# Collagen type V alpha 3 chain (COL5A3) in Sus scrofa [F1S3G7]

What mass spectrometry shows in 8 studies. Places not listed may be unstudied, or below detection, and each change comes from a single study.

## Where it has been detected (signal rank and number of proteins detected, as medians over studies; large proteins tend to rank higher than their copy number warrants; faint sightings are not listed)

* cartilage; no. 16 of 54 (1 study)
* fermented sausage (Sus scrofa with Lactococcus lactis); no. 1300 of 1900 (1 study)
* breast; no. 1500 of 2200 (1 study)
* pancreas; no. 2900 of 6900 (1 study)
* liver; no. 2700 of 5600 (1 study)
* endometrium; no. 3100 of 5100 (1 study)
* longissimus dorsi muscle; no. 3400 of 5100 (1 study)

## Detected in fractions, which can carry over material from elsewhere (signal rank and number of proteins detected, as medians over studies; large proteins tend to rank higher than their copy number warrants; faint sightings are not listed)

* breast, decellularized extracellular matrix; no. 120 of 1300 (1 study)

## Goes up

* longissimus dorsi muscle of large-body Lijiang pigs; 6 months vs 0 months old, large-body Lijiang pigs: 2-fold (n=3)
* skeletal muscle (tibialis cranialis) of 3.5-month-old pigs; Duchenne muscular dystrophy model (DMD exon 52 deletion) vs wild type: quantified only in DMD (n=3)